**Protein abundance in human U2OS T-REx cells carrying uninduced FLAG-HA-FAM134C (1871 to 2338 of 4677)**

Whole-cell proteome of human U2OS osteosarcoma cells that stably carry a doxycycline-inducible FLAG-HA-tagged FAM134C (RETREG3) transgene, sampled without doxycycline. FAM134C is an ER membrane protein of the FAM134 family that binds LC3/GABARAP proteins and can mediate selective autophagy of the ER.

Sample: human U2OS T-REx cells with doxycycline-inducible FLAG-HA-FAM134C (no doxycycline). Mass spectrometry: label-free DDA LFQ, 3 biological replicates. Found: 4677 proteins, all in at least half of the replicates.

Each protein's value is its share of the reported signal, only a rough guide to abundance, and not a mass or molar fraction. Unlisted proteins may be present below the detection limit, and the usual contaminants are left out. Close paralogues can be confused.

* LSM1 [O15116] [46 ppm]
* TPD52 [P55327] [46 ppm]
* HSPB8 [Q9UJY1] [45 ppm]
* KIFC1 [Q9BW19] [45 ppm]
* RAB3GAP2 [Q9H2M9] [45 ppm]
* ATP6V1G1 [O75348] [45 ppm]
* RAB13 [P51153] [45 ppm]
* DDAH2 [O95865] [45 ppm]
* ECD [O95905] [45 ppm]
* TRAPPC3 [O43617] [45 ppm]
* NES [P48681] [45 ppm]
* LRRC47 [Q8N1G4] [45 ppm]
* ROCK1 [Q13464] [45 ppm]
* RNF40 [O75150] [45 ppm]
* ZFP36L1 [Q07352] [45 ppm]
* DYNLT1 [P63172] [45 ppm]
* ADI1 [Q9BV57] [45 ppm]
* ACBD3 [Q9H3P7] [45 ppm]
* EIF2AK2 [P19525] [45 ppm]
* DCAF1 [Q9Y4B6] [45 ppm]
* CRTAP [O75718] [45 ppm]
* THRAP3 [Q9Y2W1] [45 ppm]
* PHKA1 [P46020] [45 ppm]
* NDUFA6 [P56556] [45 ppm]
* PMVK [Q15126] [45 ppm]
* NUP62 [P37198] [44 ppm]
* NUP88 [Q99567] [44 ppm]
* MAP1S [Q66K74] [44 ppm]
* MTR [Q99707] [44 ppm]
* PRMT3 [O60678] [44 ppm]
* EMG1 [Q92979] [44 ppm]
* BICD2 [Q8TD16] [44 ppm]
* DCUN1D1 [Q96GG9] [44 ppm]
* TICAM2/TMED7 [Q86XR7] [44 ppm]
* MBNL1 [Q9NR56] [44 ppm]
* RPL22L1 [Q6P5R6] [44 ppm]
* WNK1 [Q9H4A3] [44 ppm]
* GTF2B [Q00403] [44 ppm]
* RAB8A [P61006] [44 ppm]
* LMNB2 [Q03252] [44 ppm]
* VPS45 [Q9NRW7] [44 ppm]
* MRPS26 [Q9BYN8] [44 ppm]
* MRPS18B [Q9Y676] [44 ppm]
* CLINT1 [Q14677] [43 ppm]
* ITGA5 [P08648] [43 ppm]
* ECI2 [O75521] [43 ppm]
* NLE1 [Q9NVX2] [43 ppm]
* NUDCD3 [Q8IVD9] [43 ppm]
* ABCF2 [Q9UG63] [43 ppm]
* EXOC5 [O00471] [43 ppm]
* ACAA1 [P09110] [43 ppm]
* HK2 [P52789] [43 ppm]
* NUP54 [Q7Z3B4] [43 ppm]
* MFN2 [O95140] [43 ppm]
* TTC9C [Q8N5M4] [43 ppm]
* ACTR10 [Q9NZ32] [43 ppm]
* RALA [P11233] [43 ppm]
* BRCC3 [P46736] [43 ppm]
* RTF2 [Q9BY42] [42 ppm]
* PDHX [O00330] [42 ppm]
* CDK5RAP2 [Q96SN8] [42 ppm]
* FTSJ3 [Q8IY81] [42 ppm]
* BRK1 [Q8WUW1] [42 ppm]
* NRAS [P01111] [42 ppm]
* EPHX1 [P07099] [42 ppm]
* MAPKAPK3 [Q16644] [42 ppm]
* MAP7D1 [Q3KQU3] [42 ppm]
* MRPL17 [Q9NRX2] [42 ppm]
* HTATIP2 [Q9BUP3] [42 ppm]
* SMARCE1 [Q969G3] [42 ppm]
* USP39 [Q53GS9] [42 ppm]
* GAPVD1 [Q14C86] [42 ppm]
* FANCI [Q9NVI1] [42 ppm]
* DNAJC2 [Q99543] [42 ppm]
* IMPDH1 [P20839] [42 ppm]
* IFT25 [Q9Y547] [42 ppm]
* EDC3 [Q96F86] [42 ppm]
* RAB11FIP1 [Q6WKZ4] [42 ppm]
* LLGL1 [Q15334] [42 ppm]
* TNPO3 [Q9Y5L0] [42 ppm]
* TNS1 [Q9HBL0] [42 ppm]
* SMARCAD1 [Q9H4L7] [42 ppm]
* SNU13 [P55769] [41 ppm]
* SLC39A14 [Q15043] [41 ppm]
* P4HA1 [P13674] [41 ppm]
* KIF15 [Q9NS87] [41 ppm]
* POLA2 [Q14181] [41 ppm]
* PRCP [P42785] [41 ppm]
* C9orf78 [Q9NZ63] [41 ppm]
* FHOD1 [Q9Y613] [41 ppm]
* PPP4R2 [Q9NY27] [41 ppm]
* SYMPK [Q92797] [41 ppm]
* SLC12A2 [P55011] [41 ppm]
* GIGYF2 [Q6Y7W6] [41 ppm]
* ADISSP [Q9GZN8] [41 ppm]
* NCLN [Q969V3] [41 ppm]
* QTRT1 [Q9BXR0] [41 ppm]
* PPP1R8 [Q12972] [41 ppm]
* NDUFS3 [O75489] [41 ppm]
* CDC123 [O75794] [41 ppm]
* ATP6V1H [Q9UI12] [41 ppm]
* MRPS6 [P82932] [41 ppm]
* SF3B6 [Q9Y3B4] [41 ppm]
* YAP1 [P46937] [40 ppm]
* CCNH [P51946] [40 ppm]
* NDUFA9 [Q16795] [40 ppm]
* UFL1 [O94874] [40 ppm]
* DPH5 [Q9H2P9] [40 ppm]
* TCP11L1 [Q9NUJ3] [40 ppm]
* PEX19 [P40855] [40 ppm]
* ABCF3 [Q9NUQ8] [40 ppm]
* UQCRQ [O14949] [40 ppm]
* ARL8B [Q9NVJ2] [40 ppm]
* RIN1 [Q13671] [40 ppm]
* NELFB [Q8WX92] [40 ppm]
* HDGFL2 [Q7Z4V5] [40 ppm]
* ABI1 [Q8IZP0] [40 ppm]
* DHRS4/DHRS4L1 [Q9BTZ2] [40 ppm]
* BROX [Q5VW32] [40 ppm]
* MAPK14 [Q16539] [40 ppm]
* SMG8 [Q8ND04] [40 ppm]
* POLD2 [P49005] [40 ppm]
* HP1BP3 [Q5SSJ5] [40 ppm]
* COASY [Q13057] [40 ppm]
* SIN3A [Q96ST3] [40 ppm]
* ELP3 [Q9H9T3] [40 ppm]
* RPL39P5/RPL39 [Q59GN2] [40 ppm]
* MAPK3 [P27361] [39 ppm]
* HSP90AB4P [Q58FF6] [39 ppm]
* MRPL28 [Q13084] [39 ppm]
* ELP1 [O95163] [39 ppm]
* POGLUT3 [Q7Z4H8] [39 ppm]
* ITGA2 [P17301] [39 ppm]
* PKN2 [Q16513] [39 ppm]
* TSG101 [Q99816] [39 ppm]
* MRPL46 [Q9H2W6] [39 ppm]
* CLASP2 [O75122] [39 ppm]
* STT3A [P46977] [39 ppm]
* SRSF5 [Q13243] [39 ppm]
* POLR2A [P24928] [39 ppm]
* MAP2K4 [P45985] [39 ppm]
* PDLIM2 [Q96JY6] [39 ppm]
* GIT1 [Q9Y2X7] [39 ppm]
* CT45A2/CT45A9/CT45A8/… [Q5DJT8] [38 ppm]
* ATP6AP2 [O75787] [38 ppm]
* HOOK3 [Q86VS8] [38 ppm]
* PIP5K1A [Q99755] [38 ppm]
* NUP50 [Q9UKX7] [38 ppm]
* GTF3C4 [Q9UKN8] [38 ppm]
* HSD17B11 [Q8NBQ5] [38 ppm]
* SPRYD4 [Q8WW59] [38 ppm]
* TIMM13 [Q9Y5L4] [38 ppm]
* MRPL24 [Q96A35] [38 ppm]
* NENF [Q9UMX5] [38 ppm]
* HGH1 [Q9BTY7] [38 ppm]
* GSTK1 [Q9Y2Q3] [38 ppm]
* GXYLT1 [Q4G148] [38 ppm]
* SCARB2 [Q14108] [38 ppm]
* RBM17 [Q96I25] [38 ppm]
* ARMC1 [Q9NVT9] [38 ppm]
* FADD [Q13158] [38 ppm]
* IPO8 [O15397] [38 ppm]
* FTH1 [P02794] [38 ppm]
* DHFR [P00374] [38 ppm]
* ATG7 [O95352] [38 ppm]
* BIN1 [O00499] [38 ppm]
* ITGB5 [P18084] [38 ppm]
* PEX14 [O75381] [38 ppm]
* HTATSF1 [O43719] [38 ppm]
* DNAJA4 [Q8WW22] [38 ppm]
* DUS2 [Q9NX74] [38 ppm]
* MRPL43 [Q8N983] [37 ppm]
* MRPL44 [Q9H9J2] [37 ppm]
* SNX27 [Q96L92] [37 ppm]
* DOCK7 [Q96N67] [37 ppm]
* SART1 [O43290] [37 ppm]
* SACM1L [Q9NTJ5] [37 ppm]
* ERLIN2 [O94905] [37 ppm]
* PPP6R3 [Q5H9R7] [37 ppm]
* APAF1 [O14727] [37 ppm]
* STT3B [Q8TCJ2] [37 ppm]
* SMU1 [Q2TAY7] [37 ppm]
* RBM22 [Q9NW64] [37 ppm]
* GPN1 [Q9HCN4] [37 ppm]
* MRPS30 [Q9NP92] [37 ppm]
* CCDC22 [O60826] [37 ppm]
* STAMBP [O95630] [37 ppm]
* GTF2I [P78347] [37 ppm]
* MARK2 [Q7KZI7] [37 ppm]
* FAM210A [Q96ND0] [37 ppm]
* DNAJB4 [Q9UDY4] [37 ppm]
* BCAS2 [O75934] [37 ppm]
* SEC14L2 [O76054] [37 ppm]
* ATP5PF [P18859] [37 ppm]
* RABEP1 [Q15276] [37 ppm]
* NT5C [Q8TCD5] [37 ppm]
* CDK4 [P11802] [36 ppm]
* ARHGEF7 [Q14155] [36 ppm]
* ERI3 [O43414] [36 ppm]
* MRPL13 [Q9BYD1] [36 ppm]
* INPP4A [Q96PE3] [36 ppm]
* SDF2L1 [Q9HCN8] [36 ppm]
* FAHD1 [Q6P587] [36 ppm]
* PDS5B [Q9NTI5] [36 ppm]
* DKC1 [O60832] [36 ppm]
* NTMT1 [Q9BV86] [36 ppm]
* EXOSC4 [Q9NPD3] [36 ppm]
* TBC1D4 [O60343] [36 ppm]
* UQCRB [P14927] [36 ppm]
* UBE2V2 [Q15819] [36 ppm]
* USP22 [Q9UPT9] [36 ppm]
* HMBS [P08397] [36 ppm]
* SLC25A22 [Q9H936] [36 ppm]
* CHD1L [Q86WJ1] [36 ppm]
* MTOR [P42345] [36 ppm]
* FIS1 [Q9Y3D6] [36 ppm]
* GTF2F1 [P35269] [36 ppm]
* GEMIN4 [P57678] [36 ppm]
* PRPF40A [O75400] [36 ppm]
* TRIM47 [Q96LD4] [36 ppm]
* STAU1 [O95793] [36 ppm]
* CTSC [P53634] [36 ppm]
* DHX36 [Q9H2U1] [36 ppm]
* MRPL53 [Q96EL3] [36 ppm]
* TRIM5 [Q9C035] [36 ppm]
* PITHD1 [Q9GZP4] [36 ppm]
* ARHGEF2 [Q92974] [36 ppm]
* MVK [Q03426] [36 ppm]
* PVR [P15151] [36 ppm]
* MRPS17 [Q9Y2R5] [36 ppm]
* EXOC4 [Q96A65] [35 ppm]
* SMTN [P53814] [35 ppm]
* PHLDB1 [Q86UU1] [35 ppm]
* SLC35A4 [L0R6Q1] [35 ppm]
* KIAA1143 [Q96AT1] [35 ppm]
* RPL37 [P61927] [35 ppm]
* PISD [Q9UG56] [35 ppm]
* HLTF [Q14527] [35 ppm]
* BTAF1 [O14981] [35 ppm]
* ACAD9 [Q9H845] [35 ppm]
* LSM4 [Q9Y4Z0] [35 ppm]
* HECTD1 [Q9ULT8] [35 ppm]
* CDK9 [P50750] [35 ppm]
* PAK1 [Q13153] [35 ppm]
* UTP4 [Q969X6] [35 ppm]
* CUL3 [Q13618] [35 ppm]
* PLP2 [Q04941] [35 ppm]
* KIF2A [O00139] [35 ppm]
* OSBPL11 [Q9BXB4] [35 ppm]
* EHBP1L1 [Q8N3D4] [35 ppm]
* DPYSL5 [Q9BPU6] [35 ppm]
* UQCRH/UQCRHL [P07919] [34 ppm]
* DCK [P27707] [34 ppm]
* EPG5 [Q9HCE0] [34 ppm]
* UBE2G2 [P60604] [34 ppm]
* SNRPC [P09234] [34 ppm]
* USP24 [Q9UPU5] [34 ppm]
* TP53RK [Q96S44] [34 ppm]
* PFKFB2 [O60825] [34 ppm]
* IDH2 [P48735] [34 ppm]
* CPSF1 [Q10570] [34 ppm]
* MRPL22 [Q9NWU5] [34 ppm]
* MOV10 [Q9HCE1] [34 ppm]
* SNRPA [P09012] [34 ppm]
* ATR [Q13535] [34 ppm]
* PLRG1 [O43660] [34 ppm]
* PPIL1 [Q9Y3C6] [34 ppm]
* MLLT11 [Q13015] [34 ppm]
* WDR6 [Q9NNW5] [34 ppm]
* RAB31 [Q13636] [34 ppm]
* TOR1B [O14657] [34 ppm]
* MRPL50 [Q8N5N7] [34 ppm]
* MRPS28 [Q9Y2Q9] [34 ppm]
* BYSL [Q13895] [34 ppm]
* FAM162A [Q96A26] [34 ppm]
* METTL3 [Q86U44] [34 ppm]
* PUS1 [Q9Y606] [34 ppm]
* RAD23A [P54725] [34 ppm]
* SMG1 [Q96Q15] [34 ppm]
* CDC42EP4 [Q9H3Q1] [34 ppm]
* DLG1 [Q12959] [34 ppm]
* PTPRF [P10586] [34 ppm]
* MAIP1 [Q8WWC4] [34 ppm]
* CLPTM1 [O96005] [33 ppm]
* UBL5 [Q9BZL1] [33 ppm]
* CTSZ [Q9UBR2] [33 ppm]
* CTBP1 [Q13363] [33 ppm]
* GAGE2E/GAGE12F/GAGE12I/… [Q4V326] [33 ppm]
* RBM14 [Q96PK6] [33 ppm]
* RACGAP1 [Q9H0H5] [33 ppm]
* KPNA1 [P52294] [33 ppm]
* ARHGAP29 [Q52LW3] [33 ppm]
* DHX29 [Q7Z478] [33 ppm]
* TOP1 [P11387] [33 ppm]
* STXBP2 [Q15833] [33 ppm]
* NOP58 [Q9Y2X3] [33 ppm]
* EXOSC9 [Q06265] [33 ppm]
* POLE3 [Q9NRF9] [33 ppm]
* CDA [P32320] [33 ppm]
* HNRNPH2 [P55795] [33 ppm]
* TRNT1 [Q96Q11] [33 ppm]
* SMARCD2 [Q92925] [33 ppm]
* PLEKHA5 [Q9HAU0] [33 ppm]
* GNPDA2 [Q8TDQ7] [33 ppm]
* DCTD [P32321] [33 ppm]
* CDK7 [P50613] [33 ppm]
* COQ8B [Q96D53] [33 ppm]
* GNL1 [P36915] [33 ppm]
* NDUFA5 [Q16718] [33 ppm]
* CEP170 [Q5SW79] [33 ppm]
* NPM3 [O75607] [33 ppm]
* ZNFX1 [Q9P2E3] [33 ppm]
* VPS52 [Q8N1B4] [33 ppm]
* ELP2 [Q6IA86] [33 ppm]
* TBC1D15 [Q8TC07] [33 ppm]
* CAB39 [Q9Y376] [32 ppm]
* AUP1 [Q9Y679] [32 ppm]
* GNA11 [P29992] [32 ppm]
* AGL [P35573] [32 ppm]
* P3H3 [Q8IVL6] [32 ppm]
* LARS2 [Q15031] [32 ppm]
* PIH1D1 [Q9NWS0] [32 ppm]
* LAMA5 [O15230] [32 ppm]
* MED20 [Q9H944] [32 ppm]
* NTPCR [Q9BSD7] [32 ppm]
* PCK2 [Q16822] [32 ppm]
* LAMTOR5 [O43504] [32 ppm]
* MAGEA1 [P43355] [32 ppm]
* DAZAP1 [Q96EP5] [32 ppm]
* SMARCB1 [Q12824] [32 ppm]
* ABLIM1 [O14639] [32 ppm]
* FNTA [P49354] [32 ppm]
* BTF3L4 [Q96K17] [32 ppm]
* KATNAL2 [Q8IYT4] [32 ppm]
* LSM6 [P62312] [32 ppm]
* SLC25A1 [P53007] [32 ppm]
* UBL4A [P11441] [32 ppm]
* GNE [Q9Y223] [32 ppm]
* AACS [Q86V21] [32 ppm]
* UBE3A [Q05086] [32 ppm]
* STK4 [Q13043] [32 ppm]
* TAB1 [Q15750] [32 ppm]
* WDR64 [B1ANS9] [32 ppm, seen in 2 of 3]
* PPP4R3A [Q6IN85] [32 ppm]
* CDK5RAP3 [Q96JB5] [32 ppm]
* PI4K2A [Q9BTU6] [32 ppm]
* DHPS [P49366] [31 ppm]
* NUMB [P49757] [31 ppm]
* NUDT2 [P50583] [31 ppm]
* MICALL1 [Q8N3F8] [31 ppm]
* DNMBP [Q6XZF7] [31 ppm]
* C8orf82 [Q6P1X6] [31 ppm]
* ERAL1 [O75616] [31 ppm]
* FUBP3 [Q96I24] [31 ppm]
* PPCS [Q9HAB8] [31 ppm]
* UCK2 [Q9BZX2] [31 ppm]
* CAMK2D [Q13557] [31 ppm]
* TTC27 [Q6P3X3] [31 ppm]
* CASP8 [Q14790] [31 ppm]
* CFDP1 [Q9UEE9] [31 ppm]
* STRN3 [Q13033] [31 ppm]
* SBNO1 [A3KN83] [31 ppm]
* POLR2J/POLR2J3/POLR2J2 [P52435] [31 ppm]
* DBN1 [Q16643] [31 ppm]
* SEPTIN5 [Q99719] [31 ppm]
* WASF2 [Q9Y6W5] [31 ppm]
* URM1 [Q9BTM9] [31 ppm]
* TRIP11 [Q15643] [31 ppm]
* ABCD3 [P28288] [31 ppm]
* FILIP1L [Q4L180] [31 ppm, seen in 2 of 3]
* KIF1B [O60333] [31 ppm]
* NOB1 [Q9ULX3] [31 ppm]
* MEPCE [Q7L2J0] [31 ppm]
* RTCA [O00442] [31 ppm]
* THYN1 [Q9P016] [31 ppm]
* CASP7 [P55210] [31 ppm]
* KIF3B [O15066] [31 ppm]
* PURB [Q96QR8] [31 ppm]
* ABRAXAS2 [Q15018] [31 ppm]
* UBAP2 [Q5T6F2] [30 ppm]
* ARMC6 [Q6NXE6] [30 ppm]
* UPP1 [Q16831] [30 ppm]
* CCZ1/CCZ1B [P86791] [30 ppm]
* FASTKD2 [Q9NYY8] [30 ppm]
* SLAIN2 [Q9P270] [30 ppm]
* OTULIN [Q96BN8] [30 ppm]
* KIFBP [Q96EK5] [30 ppm]
* PDXDC1 [Q6P996] [30 ppm]
* BMI1 [P35226] [30 ppm]
* AAK1 [Q2M2I8] [30 ppm]
* HERC4 [Q5GLZ8] [30 ppm]
* GRWD1 [Q9BQ67] [30 ppm]
* IRF2BP2 [Q7Z5L9] [30 ppm]
* ZPR1 [O75312] [30 ppm]
* MRPS15 [P82914] [30 ppm]
* ALDH4A1 [P30038] [30 ppm]
* CSK [P41240] [30 ppm]
* TMEM214 [Q6NUQ4] [30 ppm]
* EARS2 [Q5JPH6] [30 ppm]
* TBC1D13 [Q9NVG8] [30 ppm]
* CISD2 [Q8N5K1] [30 ppm]
* MRPL16 [Q9NX20] [30 ppm]
* OSBPL10 [Q9BXB5] [30 ppm]
* RABGGTB [P53611] [30 ppm]
* PATL1 [Q86TB9] [30 ppm]
* DCP1B [Q8IZD4] [30 ppm]
* EXOSC2 [Q13868] [30 ppm]
* GTF3C5 [Q9Y5Q8] [30 ppm]
* VPS36 [Q86VN1] [30 ppm]
* BPNT2 [Q9NX62] [30 ppm]
* CHERP [Q8IWX8] [30 ppm]
* THUMPD3 [Q9BV44] [30 ppm]
* M0QYT0 (RRM domain-containing protein) [30 ppm]
* TRIM33 [Q9UPN9] [29 ppm]
* TRUB1 [Q8WWH5] [29 ppm]
* ERAP1 [Q9NZ08] [29 ppm]
* AFG2A [Q8NB90] [29 ppm]
* AMDHD2 [Q9Y303] [29 ppm]
* TMX2 [Q9Y320] [29 ppm]
* GAN [Q9H2C0] [29 ppm]
* SDSL [Q96GA7] [29 ppm]
* KDM1A [O60341] [29 ppm]
* NAA25 [Q14CX7] [29 ppm]
* IDH3G [P51553] [29 ppm]
* PLS1 [Q14651] [29 ppm]
* SRXN1 [Q9BYN0] [29 ppm]
* LARP7 [Q4G0J3] [29 ppm]
* NIP7 [Q9Y221] [29 ppm]
* MRPL49 [Q13405] [29 ppm]
* UQCRFS1/UQCRFS1P1 [P47985] [29 ppm]
* GTF2E1 [P29083] [29 ppm]
* WDR43 [Q15061] [29 ppm]
* ACADSB [P45954] [29 ppm]
* SRSF7 [Q16629] [29 ppm]
* SCAMP3 [O14828] [29 ppm]
* NDUFAF2 [Q8N183] [29 ppm]
* NDRG2 [Q9UN36] [29 ppm]
* HARS2 [P49590] [29 ppm]
* ASMTL [O95671] [29 ppm]
* PITRM1 [Q5JRX3] [29 ppm]
* SLC25A10 [Q9UBX3] [29 ppm]
* CAPRIN1 [Q14444] [29 ppm]
* CREBBP [Q92793] [29 ppm]
* ARPC5L [Q9BPX5] [29 ppm]
* GALNT7 [Q86SF2] [29 ppm]
* CMTR1 [Q8N1G2] [29 ppm]
* PPP4C [P60510] [29 ppm]
* SPTLC2 [O15270] [29 ppm]
* FRYL [O94915] [29 ppm]
* TXN2 [Q99757] [28 ppm]
* SHCBP1 [Q8NEM2] [28 ppm]
* SPTLC1 [O15269] [28 ppm]
* SMAD5/SMAD1 [Q99717] [28 ppm]
* TRIM32 [Q13049] [28 ppm]
* MAGEB2 [O15479] [28 ppm]
* SLC16A1 [P53985] [28 ppm]
* IPO11 [Q9UI26] [28 ppm]
* EMC2 [Q15006] [28 ppm]
* NUP107 [P57740] [28 ppm]
* ZNRD2 [O60232] [28 ppm]
* AMPH [P49418] [28 ppm]
* FECH [P22830] [28 ppm]
* PREB [Q9HCU5] [28 ppm]
* NUBP1 [P53384] [28 ppm]
* ARFGEF2 [Q9Y6D5] [28 ppm]
* AAGAB [Q6PD74] [28 ppm]
* MRPS25 [P82663] [28 ppm]
* NUP43 [Q8NFH3] [28 ppm]